**Chlamydomonas reinhardtii CHLRE_12g485150v5 – Glyceraldehyde-3-phosphate dehydrogenase**

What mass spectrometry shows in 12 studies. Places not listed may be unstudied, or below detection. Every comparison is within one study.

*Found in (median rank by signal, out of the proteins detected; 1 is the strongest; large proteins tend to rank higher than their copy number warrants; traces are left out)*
• cultured cells — rank 290 of 2400 (10 studies, middle half 110 to 450)

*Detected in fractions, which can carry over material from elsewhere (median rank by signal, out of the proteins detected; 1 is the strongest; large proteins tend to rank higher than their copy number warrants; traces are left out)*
• cultured cells, lipid droplets — rank 84 of 390 (1 study)

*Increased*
• phot mutant vs wild type [Chlamydomonas reinhardtii CC-125 cells grown photoautotrophically in HSM medium under low light]: 18× (n=3)
• very low CO2 (24 h) vs high CO2, in wild type [Chlamydomonas reinhardtii CC-4349 cells grown photoautotrophically]: 2.2× (n=6)